Title: Uncharacterized protein (NUP58) in Gallus gallus [A0A1D5PUQ9]

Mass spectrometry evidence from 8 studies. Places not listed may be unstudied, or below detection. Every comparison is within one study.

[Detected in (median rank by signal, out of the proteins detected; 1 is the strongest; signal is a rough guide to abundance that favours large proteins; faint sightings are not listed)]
  bursa of Fabricius (Gallus gallus with Reticuloendotheliosis virus)  rank 1800 of 5600 (1 study)
  midbrain  rank 2200 of 5800 (1 study)
  DT40 cells  rank 2200 of 5100 (2 studies, 2100 to 2300)
  chondrogenic micromass culture  rank 2600 of 5900 (1 study)
  liver  rank 2900 of 5300 (1 study)

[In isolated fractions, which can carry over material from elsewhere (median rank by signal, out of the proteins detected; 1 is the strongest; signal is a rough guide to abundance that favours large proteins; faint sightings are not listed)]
  DT40 cells, chromatin  rank 1600 of 5700 (1 study)

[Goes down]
  day 15 vs day 1 of chondrogenic culture [chondrogenic micromass cultures from chicken embryonic limb bud chondroprogenitor cells]: 1.8-fold (n=3)
  day 6 vs day 1 of chondrogenic culture [chondrogenic micromass cultures from chicken embryonic limb bud chondroprogenitor cells]: 3.3-fold (n=3)

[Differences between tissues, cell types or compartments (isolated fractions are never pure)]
  migrasomes (collagen) vs cell body [Gallus gallus embryo cells]: 2.2-fold lower (n=3)
  migrasomes (trypsin) vs cell body [Gallus gallus embryo cells]: 2.2-fold lower (n=2)

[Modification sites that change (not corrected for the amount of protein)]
  T330 phosphorylation (Q5ZKL1): 4 h incubation at 37.8 °C vs diapause [chicken embryos (blastoderm)]: 1.4-fold lower (n=3)